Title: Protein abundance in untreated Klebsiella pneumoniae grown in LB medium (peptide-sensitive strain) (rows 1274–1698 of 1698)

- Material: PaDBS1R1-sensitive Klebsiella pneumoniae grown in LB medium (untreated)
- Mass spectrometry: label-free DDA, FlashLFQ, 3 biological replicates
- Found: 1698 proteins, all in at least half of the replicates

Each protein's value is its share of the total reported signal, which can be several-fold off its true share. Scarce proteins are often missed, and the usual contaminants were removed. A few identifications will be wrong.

- ypfJ – Uncharacterized protein	64 ppm
- dhaB2 – Glycerol dehydratase	64 ppm
- xseA – Exodeoxyribonuclease 7 large subunit	64 ppm
- ghrB – Glyoxylate/hydroxypyruvate reductase B	63 ppm
- yrfE – Conserved protein, MutT-like protein	63 ppm
- lsrB – Autoinducer 2-binding protein LsrB	63 ppm
- selB – Selenocysteinyl-tRNA-specific translation factor	63 ppm
- ytfG – Putative oxidoreductase	63 ppm
- ygaE – Putative transcriptional regulator	63 ppm
- yqiE – Adenosine diphosphate sugar pyrophosphatase	63 ppm
- cpxA – Two-component sensor protein	63 ppm
- leuC – 3-isopropylmalate dehydratase large subunit	63 ppm
- ilvB – Acetolactate synthase	63 ppm
- yibP – Protease, membrane-associated	62 ppm
- cysH – Phosphoadenosine 5'-phosphosulfate reductase	62 ppm
- iclR – Repressor of aceBA operon	62 ppm
- rnt – Ribonuclease T	62 ppm
- lldP – L-lactate permease	62 ppm
- arcB – Aerobic respiration control sensor protein	61 ppm
- eutI – Phosphate acetyltransferase	61 ppm
- KPN_00434 – Transcriptional repressor of lactose catabolism (GalR/LacI family)	61 ppm
- dkgB – 2,5-diketo-D-gluconate reductase B	61 ppm
- KPN_01209 – Putative zinc-containing alcohol dehydrogenase superfamily	61 ppm
- KPN_04772 – Putative aldehyde dehydrogenase	61 ppm
- KPN78578_32810 – UPF0149 protein KPN78578_32810	61 ppm
- lsrG – (4S)-4-hydroxy-5-phosphonooxypentane-2,3-dione isomerase	60 ppm
- yjaG – Uncharacterized protein	60 ppm
- pifA – Plasmid F pilA-like protein, phage inhibition	60 ppm
- ybbL – Putative ATP-binding component of a transport system	60 ppm
- fimI – Fimbrial protein	60 ppm
- dhaB3 – Glycerol dehydratase	60 ppm
- hemG – Protoporphyrin flavoprotein oxidase	60 ppm
- selA – L-seryl-tRNA(Sec) selenium transferase	60 ppm
- yeaZ – Putative glycoprotein endopeptidase	60 ppm
- yeiU – Lipid A 1-diphosphate synthase	60 ppm
- ftsK – Cell division protein	60 ppm
- yrfF – Putative dehydrogenase	60 ppm
- pheA – Bifunctional chorismate mutase P/prephenate dehydratase	59 ppm
- pocR – HTH araC/xylS-type domain-containing protein	59 ppm
- KPN_03971 – Putative glycosyltransferase	59 ppm
- uxaB – Altronate oxidoreductase	59 ppm
- bioD – ATP-dependent dethiobiotin synthetase BioD	59 ppm
- KPN_02279 – Cold shock protein E	59 ppm
- KPN_03083 – Putative transcriptional regulator LYSR-type	58 ppm
- creA – Protein CreA	58 ppm
- sms – DNA repair protein RadA	58 ppm
- fucA – L-fuculose phosphate aldolase	58 ppm
- mepA – Penicillin-insensitive murein endopeptidase	58 ppm
- abgA – Aminobenzoyl-glutamate utilization protein	58 ppm
- tatB – Sec-independent protein translocase protein TatB	57 ppm
- modE – Molybdate uptake regulatory protein	57 ppm
- yhhY – Putative acyltransferase	57 ppm
- KPN_01843 – DUF2543 family protein	57 ppm
- ycfX – N-acetyl-D-glucosamine kinase	57 ppm
- ygaC – Uncharacterized protein	56 ppm
- dppD – Dipeptide transport protein (ABC superfamily, atp_bind)	56 ppm
- KPN_03621 – Putative dehydrogenase, NAD(P)-binding, starvation-sensing protein	56 ppm
- gmhB – D,D-heptose 1,7-bisphosphate phosphatase	56 ppm
- KPN_00551 – Putative transport protein, PTS system	56 ppm
- KPN_01350 – Putative short-chain alcohol dehydrogenas	56 ppm
- sitA – Iron transporter: fur regulated	56 ppm
- ispE – 4-diphosphocytidyl-2-C-methyl-D-erythritol kinase	56 ppm
- mdlA – ATP-binding component of a transport system	56 ppm
- yehS – Uncharacterized protein	55 ppm
- KPN_03248 – Putative regulatory protein, GntR	55 ppm
- KPN_04773 – Putative porin	55 ppm
- ubiB – Probable protein kinase UbiB	55 ppm
- yrbA – Putative transcriptional regulator (BolA family)	55 ppm
- cueO – Probable periplasmic copper oxidase	54 ppm
- KPN_00129 – Lipoprotein	54 ppm
- KPN_03299 – Putative enzyme	54 ppm
- potD – Putrescine-binding periplasmic protein	54 ppm
- aroH – Phospho-2-dehydro-3-deoxyheptonate aldolase	54 ppm
- dppF – Dipeptide transport protein (ABC superfamily, atp_bind)	54 ppm
- rnd – Ribonuclease D	54 ppm
- pdhR – Transcriptional regulator of pyruvate dehydrogenase complex	54 ppm
- cbiO – Cobalt import ATP-binding protein CbiO	54 ppm
- cysA – Sulfate/thiosulfate import ATP-binding protein CysA	53 ppm
- ftsL – Cell division protein FtsL	53 ppm
- rlmM – Ribosomal RNA large subunit methyltransferase M	53 ppm
- dcp – Dipeptidyl carboxypeptidase II	53 ppm
- ispA – Geranyltranstransferase (Farnesyldiphosphate synthase)	53 ppm
- KPN_00427 – Maltodextrin-binding protein	53 ppm
- orfZ – Glycerol dehyrdratase activator	53 ppm
- betI – HTH-type transcriptional regulator BetI	53 ppm
- cutC – PF03932 family protein CutC	53 ppm
- btuR – Corrinoid adenosyltransferase	52 ppm
- yjgQ – Putative transmembrane protein, transport	52 ppm
- ycfU – Transport protein of outer membrane lipoproteins (ABC superfamily, membrane)	52 ppm
- ydgR – Dipeptide and tripeptide permease A	52 ppm
- ycfW – Putative kinase	52 ppm
- baeR – Response regulator in two-component regulatory system with BaeS (OmpR family)	51 ppm
- KPN_01015 – Putative tartrate dehydrogenase	51 ppm
- KPN_03891 – Putative cellulose synthase	51 ppm
- rstA – Response regulator (Activator) in two-component regulatory system with RstB (OmpR family)	51 ppm
- KPN_01905 – Putative transcriptional regulator (LysR family)	51 ppm
- ybjN – Putative sensory transduction regulator	51 ppm
- hcp – Hydroxylamine reductase	50 ppm
- mglA – ATP-binding component of methyl-galactoside transport and galactose taxis	50 ppm
- ilvH – Acetolactate synthase small subunit	50 ppm
- KPN_01486 – Putative outer membrane efflux protein	50 ppm
- KPN_01556 – Uncharacterized protein	50 ppm
- KPN_02579 – Putative transcriptional antiterminator	50 ppm
- lysA – Diaminopimelate decarboxylase	50 ppm
- bglA – 6-phospho-beta-glucosidase A	50 ppm
- KPN_00260 – KpLE2 phage-like element putative methyltransferase	50 ppm
- entE – 2,3-dihydroxybenzoate-AMP ligase	50 ppm
- dnaE – DNA polymerase III subunit alpha	50 ppm
- bolA – Possible regulator of murein genes	49 ppm
- KPN_00495 – Putative acetyltransferase, GNAT family	49 ppm
- hutC – Histidine utilization repressor	49 ppm
- malX – PTS family enzyme IIC/enzyme IIB	49 ppm
- KPN_00847 – Putative glycoside hydrolase, family 1	49 ppm
- KPN78578_32640 – N(4)-acetylcytidine amidohydrolase	48 ppm
- cobB – NAD-dependent protein deacylase	48 ppm
- yrbB – STAS domain-containing protein	48 ppm
- yajF – Possible NAGC-like transcriptional regulator	47 ppm
- cbiE – TP_methylase domain-containing protein	47 ppm
- yigL – Conserved protein, phosphatase-like domain	47 ppm
- glnP – Glutamine ABC transporter permease component	47 ppm
- ribF – Riboflavin biosynthesis protein	47 ppm
- yjgP – Putative transmembrane protein, transport	47 ppm
- dmsB – Anaerobic dimethyl sulfoxide (DMSO) reductase, subunit B	47 ppm
- ybhG – HlyD_D23 domain-containing protein	47 ppm
- coaE – Dephospho-CoA kinase	47 ppm
- pcp – Pyrrolidone-carboxylate peptidase	47 ppm
- pcm – Protein-L-isoaspartate O-methyltransferase	46 ppm
- murB – UDP-N-acetylenolpyruvoylglucosamine reductase	46 ppm
- trmA – tRNA/tmRNA (uracil-C(5))-methyltransferase	46 ppm
- mntR – Conserved protein, Winged helix domain	46 ppm
- ybjI – Conserved protein, phophatase-like domain	46 ppm
- tdcA – Transcriptional activator for amino acids degradation (LysR family)	46 ppm
- pduT – Propanediol utilization: polyhedral bodies	46 ppm
- nfo – Probable endonuclease 4	45 ppm
- phoB – Positive response regulator for pho regulon, sensor is PhoR (Or CreC)	45 ppm
- yebK – Putative transcriptional regulator (N-terminal) putative sugar-binding domain of regulator protein (C-terminal)	45 ppm
- yhbU – Putative collagenase	45 ppm
- ygfY – FAD assembly factor SdhE	45 ppm
- murQ – N-acetylmuramic acid 6-phosphate etherase	45 ppm
- idi – Isopentenyl-diphosphate Delta-isomerase	44 ppm
- aas – Bifunctional protein Aas	44 ppm
- speG – Spermidine N1-acetyltransferase	44 ppm
- yggW – Heme chaperone HemW	44 ppm
- fpr – Ferredoxin-NADP reductase	44 ppm
- KPN_01689 – Glycerate kinase I	44 ppm
- KPN_00789 – Usp domain-containing protein	44 ppm
- ilvI – Acetolactate synthase	44 ppm
- phnA – Putative alkylphosphonate uptake protein in phosphonate metabolism	43 ppm
- cbiG – Uncharacterized protein	43 ppm
- cpxP – Periplasmic repressor of cpx regulon by interaction with CpxA	43 ppm
- ptxE – Transcriptional regulator	43 ppm
- ruvA – Holliday junction branch migration complex subunit RuvA	43 ppm
- smrB – Ribosome rescue factor SmrB	43 ppm
- KPN_01773 – Putative aspartate-semialdehyde dehydrogenase	42 ppm
- hemN – Coproporphyrinogen-III oxidase	42 ppm
- KPN_00426 – ABC transporter	42 ppm
- yqgF – Putative pre-16S rRNA nuclease	42 ppm
- ydcP – Putative protease	42 ppm
- artJ – Arginine 3rd transport system periplasmic binding protein	42 ppm
- KPN_01007 – Putative bacterial extracellular solute-binding protein	42 ppm
- ybjD – Conserved protein, nucleotide triphosphate hydrolase domain	41 ppm
- ftsI – Peptidoglycan D,D-transpeptidase FtsI	41 ppm
- leuB – 3-isopropylmalate dehydrogenase	41 ppm
- ybbO – Short chain dehydrogenase	41 ppm
- ubiH – 2-octaprenyl-6-methoxyphenyl hydroxylase	40 ppm
- cbiA – Cobyrinate a,c-diamide synthase	40 ppm
- yjbR – Uncharacterized protein	40 ppm
- hha – Haemolysin expression modulating protein	40 ppm
- yeaY – Putative outer membrane protein	40 ppm
- KPN78578_03210 – UPF0178 protein KPN78578_03210	40 ppm
- tdk – Thymidine kinase	40 ppm
- yejM – Putative phopshatase/sulphatase	40 ppm
- hmpA – Flavohemoprotein	40 ppm
- galR – Repressor of galETK operon	39 ppm
- KPN_01012 – Putative aldehyde dehydrogenase	39 ppm
- moaC – Cyclic pyranopterin monophosphate synthase	39 ppm
- KPN_01743 – PTS family enzyme IIA/ enzyme IIBC	39 ppm
- yciD – Outer membrane protein W colicin S4 receptor putative transport protein	39 ppm
- ychA – Putative transcriptional regulator	39 ppm
- KPN_03099 – Putative transcriptional regulator	38 ppm
- bcsE – Cyclic di-GMP binding protein BcsE	38 ppm
- modC – Molybdenum import ATP-binding protein ModC	38 ppm
- ylaC – Uncharacterized protein	38 ppm
- yghU – Putative S-transferase	38 ppm
- slmA – Nucleoid occlusion factor SlmA	38 ppm
- KPN_04028 – Nudix hydrolase domain-containing protein	38 ppm
- rlmH – Ribosomal RNA large subunit methyltransferase H	37 ppm
- yebO – Uncharacterized protein	37 ppm
- glpC – sn-glycerol-3-phosphate dehydrogenase (Anaerobic), K-small subunit	37 ppm
- ypeA – Acetyltransferase KPN_02777	37 ppm
- mtnA – Methylthioribose-1-phosphate isomerase	36 ppm
- KPN_01121 – Putative pyridoxal phosphate biosynthetic protein PdxA	36 ppm
- greB – Transcription elongation factor GreB	36 ppm
- KPN_02152 – Putative 5-methyltetrahydropteroyltriglutamate-homocysteine methyltransferase	36 ppm
- entB – 2,3-dihydro-2,3-dihydroxybenzoate synthetase, isochroismatase	36 ppm
- yiaC – Putative acetyltransferase	36 ppm
- KPN_03805 – Ccm domain protein	36 ppm
- malT – HTH-type transcriptional regulator MalT	36 ppm
- recD – RecBCD enzyme subunit RecD	36 ppm
- gltP – Proton/glutamate-aspartate symporter	36 ppm
- ybdG – Putative transport	36 ppm
- ybgC – 4HBT domain-containing protein	35 ppm
- sbcB – Exodeoxyribonuclease I	35 ppm
- ybiK – L-asparaginase	35 ppm
- waaC – Heptosyltransferase I	35 ppm
- KPN_01596 – Heat shock protein	35 ppm
- tas – Putative reductase, NAD(P)-linked	35 ppm
- nlpA – Lipoprotein	35 ppm
- yliJ – Putative glutathione S-transferase	34 ppm
- KPN_04511 – Putative DSBA oxidoreductase	34 ppm
- wabN – Deacetylase	34 ppm
- lrhA – NADH dehydrogenase transcriptional regulator, LysR family modulates SprE(RssB) activity	34 ppm
- yqjC – Uncharacterized protein	34 ppm
- KPN_02149 – Putative ABC transporter periplasmic solute-binding protein	34 ppm
- cysP – Thiosulfate binding protein	34 ppm
- KPN_02245 – Peripla_BP_4 domain-containing protein	34 ppm
- hypB – Guanine-nucleotide binding protein	34 ppm
- aidB – Putative acyl coenzyme A dehydrogenase	33 ppm
- KPN78578_11640 – UPF0229 protein KPN78578_11640	33 ppm
- nudC – NAD-capped RNA hydrolase NudC	33 ppm
- KPN_00559 – Mg2+ transport ATPase, P-type 1	33 ppm
- KPN_02439 – Putative sodium:hydrogen antiporter	33 ppm
- hypA – Hydrogenase maturation factor HypA	33 ppm
- yhhF – Ribosomal RNA small subunit methyltransferase D	33 ppm
- yhgH – Putative periplasmic gluconate-binding protein in GNT I transport system	32 ppm
- ptr – Protease III	32 ppm
- KPN_02921 – Putative cytoplasmic protein	32 ppm
- mtfA – Mlc titration factor A	32 ppm
- KPN_00351 – Putative sugar-specific permeas	32 ppm
- KPN_01919 – Putative NAD-dependent aldehyde dehydrogenases	32 ppm
- glnD – Bifunctional uridylyltransferase/uridylyl-removing enzyme	32 ppm
- yihE – Stress response kinase A	31 ppm
- KPN_04820 – Permease IIC component	31 ppm
- mazG – Uncharacterized protein	31 ppm
- exbD – Uncharacterized protein	31 ppm
- cycA – D-alanine/D-serine/glycine transport protein (APC family)	31 ppm
- KPN_00418 – Putative dTDP-glucose pyrophosphorylase	31 ppm
- trpC – Multifunctional fusion protein	30 ppm
- yeeZ – Putative enzyme	30 ppm
- ycbL – Putative enzyme	30 ppm
- fucO – L-1,2-propanediol oxidoreductase	30 ppm
- KPN_02543 – D-arabinitol dehydrogenase	30 ppm
- KPN_02456 – Oxidored_molyb domain-containing protein	30 ppm
- gsk – Inosine-guanosine kinase	30 ppm
- aegA – Putative oxidoreductase, Fe-S subunit (Anaerobically expressed gene)	29 ppm
- hemD – Uroporphyrinogen-III synthase	29 ppm
- arsC – Arsenate reductase	29 ppm
- cdd – Cytidine deaminase	29 ppm
- zntA – Pb/Cd/Zn/Hg transporting ATPase (P-type ATPase family)	28 ppm
- tmk – Thymidylate kinase	28 ppm
- kduD – Putative 2-deoxy-D-gluconate 3-dehydrogenase	28 ppm
- ycbJ – APH domain-containing protein	28 ppm
- acrE – Transmembrane protein affecting septum formation and cell membrane permeability	28 ppm
- lysP – Lysine-specific permease	28 ppm
- ycjI – Putative carboxypeptidase	28 ppm
- yqcB – Pseudouridine synthase	28 ppm
- potA – Spermidine/putrescine import ATP-binding protein PotA	28 ppm
- KPN_04514 – PgaA membrane beta barrel domain-containing protein	28 ppm
- ycjX – Putative enzyme	28 ppm
- yeiE – Putative transcriptional regulator (LysR familiy)	28 ppm
- nlpC – Lipoprotein	27 ppm
- ydcJ – DUF1338 domain-containing protein	27 ppm
- yfcL – Uncharacterized protein	27 ppm
- sapF – Peptide transport protein (ABC superfamily, atp_bind)	27 ppm
- ybfE – LexA regulated	27 ppm
- KPN_01746 – Putative PTS family enzyme II component, possibly ascorbate-specific	26 ppm
- rbsD – D-ribose pyranase	26 ppm
- pncB – Nicotinate phosphoribosyltransferase	26 ppm
- arnT – Undecaprenyl phosphate-alpha-4-amino-4-deoxy-L-arabinose arabinosyl transferase	26 ppm
- yajR – Putative transport protein	26 ppm
- sapA – Peptide transport periplasmic protein	26 ppm
- yqjG – Putative enzyme with S-transferase domain	26 ppm
- KPN_03781 – DUF1471 domain-containing protein	26 ppm
- hisC – Histidinol-phosphate aminotransferase	26 ppm
- znuA – High-affinity zinc uptake system periplasmic protein	25 ppm
- KPN_02173 – Putative translation initiation inhibitor	25 ppm
- gabT – 4-aminobutyrate aminotransferase	25 ppm
- KPN78578_26370 – 5'-deoxynucleotidase KPN78578_26370	25 ppm
- tyrA – T-protein	25 ppm
- KPN_00524 – Putative bacterial extracellular solute-binding protein, family 3	25 ppm
- yicH – AsmA domain-containing protein	25 ppm
- wecF – TDP-N-acetylfucosamine:lipid II N-acetylfucosaminyltransferase	25 ppm
- lldR – Putative transcriptional repressor for L-lactate utilization (GntR family)	25 ppm
- yqjI – PadR domain-containing protein	24 ppm
- eutJ – Ethanolamine utilization protein	24 ppm
- KPN_04016 – Putative glycoside hydrolase, family 4	24 ppm
- pulE – Type II secretion system protein E	24 ppm
- yjjG – Nucleotidase	24 ppm
- KPN_01918 – Dipeptide transport protein	24 ppm
- paaK – Phenylacetate-coenzyme A ligase	24 ppm
- KPN_00274 – VOC domain-containing protein	24 ppm
- eutP – Putative ethanolamine utilization protein	23 ppm
- KPN_02544 – Putative transcriptional regulator, sorC family	23 ppm
- argT – Lysine-, arginine-, ornithine-binding periplasmic protein	23 ppm
- paaF – Probable enoyl-CoA hydratase	23 ppm
- nhaB – Na(+)/H(+) antiporter NhaB	23 ppm
- gabD – Succinate-semialdehyde dehydrogenase I, NADP-dependent	23 ppm
- cbiJ – Uncharacterized protein	23 ppm
- KPN_03894 – Putative ATPase involved in chromosome partitioning	22 ppm
- lpxL – Lipid A biosynthesis lauroyltransferase	22 ppm
- KPN_02578 – Putative cellobiose-specific PTS permease	22 ppm
- KPN_02088 – Putative ABC transporter periplasmic binding protein	22 ppm
- KPN_01490 – Putative transcriptional regulator (LysR family)	22 ppm
- orfW – Corrinoid adenosyltransferase	22 ppm
- dsbG – Thiol:disulfide interchange protein	21 ppm
- exuR – Negative regulator of exu regulon, exuT, uxaAC, and uxuB	21 ppm
- KPN_00419 – Arc family DNA-binding protein	21 ppm
- ycfQ – Putative regulator (TetR/AcrR family)	21 ppm
- cadC – Transcriptional activator of cad operon	21 ppm
- dnaT – Replication restart protein DnaT	21 ppm
- lnt – Apolipoprotein N-acyltransferase	21 ppm
- KPN_01365 – Aminotransferase	21 ppm
- uxaA – Altronate hydrolase	21 ppm
- fucI – L-fucose isomerase	21 ppm
- yehT – Putative response regulator in two-compoent regulatory system	21 ppm
- ampE – Putative transmembrane protein, putative protease	20 ppm
- livK – High-affinity branched-chain amino acid transport protein (ABC superfamily, peri_bind)	20 ppm
- KPN_00589 – Putative bacterial regulatory protein, LysR	20 ppm
- dacB – D-alanyl-D-alanine carboxypeptidase, fraction B penicillin-binding protein 4	20 ppm
- KPN_01485 – Putative O-methyltransferase	20 ppm
- dnaG – DNA primase	20 ppm
- treA – Periplasmic trehalase	20 ppm
- KPN_02545 – Regulator of gluconate (Gnt) operon	20 ppm
- KPN_01946 – Carboxylic ester hydrolase	20 ppm
- hycF – Hydrogenase 4 Fe-S subunit	20 ppm
- ymfB – Phosphatase NudJ	20 ppm
- yhcS – Putative transcriptional regulator (LysR family)	20 ppm
- KPN_00349 – Putative fructose-1,6-bisphosphate aldolase type II	20 ppm
- KPN_01945 – Zinc-containing alcohol dehydrogenase superfamily	19 ppm
- yafJ – Putative amidotransferase	19 ppm
- KPN_01319 – 7-alpha-hydroxysteroid dehydrogenase	19 ppm
- codA – Putative cytosine deaminase	19 ppm
- gluQ – Glutamyl-Q tRNA(Asp) synthetase	19 ppm
- KPN_04753 – Putative LACI-type transcriptional regulator	19 ppm
- ubiX – Flavin prenyltransferase UbiX	19 ppm
- KPN_01548 – Urocanate reductase	18 ppm
- fhlA – Formate hydrogen-lyase transcriptional activator	18 ppm
- ybjR – Probable N-acetylmuramoyl-L-alanine amidase	18 ppm
- nadB – L-aspartate oxidase	18 ppm
- fdhD – Sulfur carrier protein FdhD	18 ppm
- ybjS – Putative dehydrogenase, NAD(P)-binding	18 ppm
- KPN_00782 – Diguanylate phosphodiesterase	18 ppm
- KPN_01122 – Putative PTS family enzyme IIBC, glucitol/sorbitol-specific	17 ppm
- phoQ – Sensor protein PhoQ	17 ppm
- nlpD – Lipoprotein	17 ppm
- ynjE – Sulfurtransferase	17 ppm
- yigN – Putative alpha helix chain	17 ppm
- xylR – Putative regulator of xyl operon	17 ppm
- yhdP – Uncharacterized protein	17 ppm
- KPN_04721 – Puative beta-1,4-xylosidase XynB	17 ppm
- KPN_03534 – Periplasmic protein	17 ppm
- waaQ – Heptosyl III transferase	17 ppm
- KPN_01607 – Beta-lactamase	17 ppm
- recC – RecBCD enzyme subunit RecC	17 ppm
- mgtA – Mg2+ transport ATPase, P-type 1	17 ppm
- KPN_01491 – Putative oxidoreductase, aldo/keto reductase family	16 ppm
- argA – Amino-acid acetyltransferase	16 ppm
- yciF – Putative structural proteins	16 ppm
- KPN_04471 – Putative fimbrial-like protein	16 ppm
- KPN_02146 – Putative bacterial regulatory protein, TetR	16 ppm
- yaiW – Uncharacterized protein	15 ppm
- thiC – Phosphomethylpyrimidine synthase	15 ppm
- ybbA – Putative ATP-binding component of a transport system	15 ppm
- KPN_03513 – Putative regulator, helix-turn-helix motif	15 ppm
- pabB – Para-aminobenzoate synthase component I	15 ppm
- hisP – ATP-binding component of histidine transport	15 ppm
- KPN_01011 – Carnitine monooxygenase reductase subunit	14 ppm
- trpE – Anthranilate synthase component 1	14 ppm
- KPN_01327 – Hcp family type VI secretion system effector	14 ppm
- ydcT – Putative ABC transporter ATP-binding protein	14 ppm
- xylA – Xylose isomerase	13 ppm
- apaH – Bis(5'-nucleosyl)-tetraphosphatase, symmetrical	13 ppm
- yfcH – Putative cell division inhibitor, NAD(P)-binding	13 ppm
- sbmA – Microcin B17 transport protein (ABC superfamily, atp_bind and membrane)	13 ppm
- KPN_00561 – Efflux pump membrane transporter	13 ppm
- zur – Transcriptional repressor of Zn transport system	12 ppm
- yjgK – YhcH/YjgK/YiaL family protein	12 ppm
- csiD – Glutarate 2-hydroxylase	12 ppm
- yrdA – Putative acyl transferase, ferripyochelin-binding	12 ppm
- ydfI – Putative mannitol dehydrogenase	12 ppm
- pxpA – 5-oxoprolinase subunit A	12 ppm
- kdpB – Potassium-transporting ATPase ATP-binding subunit	11 ppm
- hda – DnaA regulatory inactivator Hda	11 ppm
- holE – DNA polymerase III, theta subunit	11 ppm
- KPN_00555 – Putative regulatory protein	11 ppm
- gatY – D-tagatose-1,6-bisphosphate aldolase subunit GatY	11 ppm
- lipB – Octanoyltransferase	11 ppm
- topB – DNA topoisomerase 3	11 ppm
- KPN_01851 – Putative bacterial regulatory protein, MarR	10 ppm
- fadI – 3-ketoacyl-CoA thiolase	10 ppm
- paaZ – Phenylacetic acid degradation protein putative aldehyde dehydrogenase	9.7 ppm
- pul – Pullulanase protein	9.5 ppm
- KPN_04513 – Putative polysaccharide deacetylase	9 ppm
- cca – Multifunctional CCA protein	8.8 ppm
- ilvY – Positive regulator for ilvC	8.8 ppm
- sstT – Serine/threonine transporter SstT	8.5 ppm
- KPN_01159 – EAL domain-containing protein	8.5 ppm
- mrdA – Peptidoglycan D,D-transpeptidase MrdA	8.5 ppm
- yafE – Putative biotin synthesis protein	8.5 ppm
- KPN78578_43500 – UPF0597 protein KPN78578_43500	8.5 ppm
- xylF – D-xylose transport protein (ABC superfamily, peri_bind)	8.4 ppm
- KPN_01201 – Putative chitinase II	8.3 ppm
- KPN_00520 – Putative periplasmic binding protein	8 ppm
- dgoR – Transcriptional repressor for galactonate utilization (GntR family)	8 ppm
- KPN_03890 – Cellulose synthase operon protein D	7.9 ppm
- yeaK – tRNA_edit domain-containing protein	7.3 ppm
- rtn – Putative membrane protein involved in resistance to lambda and N4 phages	7 ppm
- KPN_04734 – Outer membrane lipoprotein Blc	7 ppm
- rsmF – Ribosomal RNA small subunit methyltransferase F	6.6 ppm
- ygdL – Putative enzyme	6.4 ppm
- KPN_00523 – Aminobenzoyl-glutamate utilization protein	6.1 ppm
- secE – Protein translocase subunit SecE	6.1 ppm
- araF – L-arabinose-binding periplasmic protein	5.4 ppm
- KPN_01351 – Putative bacterial regulatory protein, TetR	5.1 ppm
- KPN_01405 – Putative glycoside hydrolase	5.1 ppm
- mutH – DNA mismatch repair protein MutH	4.8 ppm
- ycaJ – Putative polynucleotide enzyme	3.9 ppm
- KPN_03892 – Cyclic di-GMP-binding protein	3.8 ppm
- KPN_01793 – DUF2235 domain-containing protein	3.5 ppm
- cbiD – Cobalt-precorrin-5B C(1)-methyltransferase	3.3 ppm
- KPN_04516 – HTH luxR-type domain-containing protein	3.2 ppm
- KPN_00560 – Putative secretion protein HlyD	2.8 ppm
- KPN_01152 – Putative catalase	2.4 ppm
- KPN_02389 – Putative cytoplasmic protein	2.2 ppm
- KPN_03856 – Putative Mg/Co/Ni transporter MgtE	1.5 ppm